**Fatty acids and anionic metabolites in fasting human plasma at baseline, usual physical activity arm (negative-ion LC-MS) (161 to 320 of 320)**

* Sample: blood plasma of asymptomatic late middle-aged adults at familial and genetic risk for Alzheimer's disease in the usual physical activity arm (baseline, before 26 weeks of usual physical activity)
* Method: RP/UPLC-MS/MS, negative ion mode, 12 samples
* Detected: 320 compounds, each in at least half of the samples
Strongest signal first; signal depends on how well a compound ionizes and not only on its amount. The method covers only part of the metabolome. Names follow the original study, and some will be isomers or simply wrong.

161. 2-Hydroxynervonic acid (tentative)
162. 1,2,3-Benzenetriol sulfate
163. 5alpha-Androstane-3beta,17alpha-diol disulfate
164. Benzoic acid
165. p-Cresol glucuronide (tentative)
166. Hexadecanedioic acid
167. 2-Hydroxyisocaproic acid
168. Androsterone glucuronide
169. N-Acetyltaurine
170. 2-Hydroxy-3-methylvaleric acid
171. Glycochenodeoxycholic acid glucuronide
172. 3-Hydroxyhexanoic acid
173. Taurochenodeoxycholic acid
174. Androstanediol monosulfate
175. Eicosanedioic acid
176. Lithocholic acid sulfate
177. Isovaleric acid
178. N-Acetylmethionine
179. Tetradecanedioic acid
180. 3-Hydroxyoctanoic acid
181. N-Acetyl-2-aminooctanoic acid (tentative)
182. 5alpha-Androstane-3alpha,17beta-diol monosulfate
183. 6-Bromotryptophan
184. Isoursodeoxycholic acid
185. Glycoursodeoxycholic acid
186. 1-Methylhistidine
187. Methyl glucopyranoside
188. Palmitoyl ethanolamide
189. N-Acetyl-beta-alanine
190. beta-Citrylglutamic acid
191. gamma-CEHC
192. Dodecanedioic acid
193. Dopamine 3-O-sulfate
194. 2-Hydroxyoctanoic acid
195. Oleoyl ethanolamide
196. Cortisone
197. N6-Acetyllysine
198. Ursodeoxycholic acid
199. 3-(3-Hydroxyphenyl)propionic acid
200. Vanillylmandelic acid
201. Salicyluric acid
202. FA 16:1;DC (tentative)
203. 4-Acetamidobutanoic acid
204. Cholic acid
205. Etiocholanolone glucuronide
206. 6-Oxopiperidine-2-carboxylic acid
207. Thyroxine
208. C-Glycosyltryptophan
209. Perfluorooctanoic acid (tentative)
210. 2,3-Dihydroxy-2-methylbutyric acid
211. LPG 18:2 (tentative)
212. Indole-7-acetic acid
213. 1,3-Dimethyluric acid
214. 4-Methoxyphenol sulfate
215. Propyl 4-hydroxybenzoate sulfate
216. N-Palmitoylglycine
217. Pregnanediol-3-glucuronide
218. FA 22:3
219. Phenylpyruvic acid
220. Pristanic acid
221. 2-Hydroxyphenylacetic acid
222. N-Acetylvaline
223. 3,4-Methyleneheptanoic acid
224. Taurocholic acid
225. N-Oleoyltaurine
226. 4-Methylguaiacol sulfate
227. 5alpha-Pregnane-3beta,20alpha-diol monosulfate
228. 5alpha-Androstane-3alpha,17beta-diol disulfate
229. Dihydrothymine
230. 5alpha-Androstane-3beta,17beta-diol monosulfate
231. Ibuprofen
232. 5alpha-Pregnane-3beta,20beta-diol monosulfate
233. 2-Hydroxybehenic acid
234. LPG 16:0 (tentative)
235. Hydroquinone sulfate
236. Eugenol sulfate
237. 4-Hydroxyphenylacetic acid
238. 4-Hydroxycoumarin
239. N-Acetylphenylalanine
240. Isovalerylglycine
241. N-Oleoylserine
242. N-Acetylcitrulline
243. N4-Acetylcytidine
244. Docosanedioic acid
245. 2-Acetamidophenol sulfate
246. 1-Carboxyethylvaline
247. 1-Carboxyethylphenylalanine
248. 2-Naphthol sulfate
249. Hexanoylglutamine
250. Propionylglycine
251. Tyramine O-sulfate
252. Dihydrouracil
253. Sebacic acid
254. MG 20:4
255. N-Stearoyltaurine
256. 2'-Deoxyuridine
257. Umbelliferone sulfate
258. 2-Hydroxyarachidic acid (tentative)
259. o-Cresol sulfate
260. N-Palmitoyltaurine
261. N-Acetylhistidine
262. Acisoga
263. 4-Hydroxyphenylacetylglutamine
264. N6-Carbamoylthreonyladenosine
265. 3-Hydroxysebacic acid
266. 3,7-Dimethyluric acid
267. Isobutyrylglycine
268. Uracil
269. N-Acetyltyrosine
270. N-Acetylleucine
271. Saccharin
272. N2,N5-Diacetylornithine
273. N-Acetyltryptophan
274. Xanthurenic acid
275. 3-Ethylcatechol sulfate
276. 3,4-Methyleneheptanoylcarnitine
277. Phenylacetic acid
278. Phenylacetylglutamic acid
279. Isoleucylglycine
280. 5alpha-Androstan-3alpha,17alpha-diol monosulfate
281. delta-CEHC (tentative)
282. 2'-O-Methyluridine
283. Inosine
284. 5-Hydroxyhexanoic acid
285. 12,13-DiHOME
286. 4-Acetylphenol sulfate
287. Hyocholic acid
288. Homovanillic acid
289. 5alpha-Pregnane-diol disulfate
290. LPG 18:0
291. 4-Acetylcatechol sulfate
292. 5-Hydroxyindole sulfate
293. Glycomuricholic acid (tentative)
294. Vanillactic acid
295. 2,5-Dimethylphenol sulfate
296. 3-(3-Hydroxyphenyl)propionic acid sulfate
297. N6-Succinyladenosine
298. 1,3,7-Trimethyluric acid
299. Glycohyocholic acid
300. 5alpha-Androstane-3alpha,17beta-diol 17-glucuronide
301. 9,10-DiHOME
302. Hexanoylglycine
303. 3-Hydroxyhippuric acid sulfate
304. N-Acetylisoleucine
305. 3-Methoxytyramine sulfate
306. Testosterone sulfate
307. FAD
308. N-Acetylkynurenine
309. S-Adenosylhomocysteine
310. 3-Acetylphenol sulfate
311. 3beta-Hydroxy-5-cholenoic acid
312. Salicyluric acid glucuronide (tentative)
313. 4-Methylhexanoylglutamine
314. 1-Carboxyethylleucine
315. gamma-CEHC glucuronide (tentative)
316. 1-Carboxyethylisoleucine
317. 3-Hydroxyindolin-2-one sulfate
318. Corticosterone
319. Xanthosine
320. Indole-3-carboxylic acid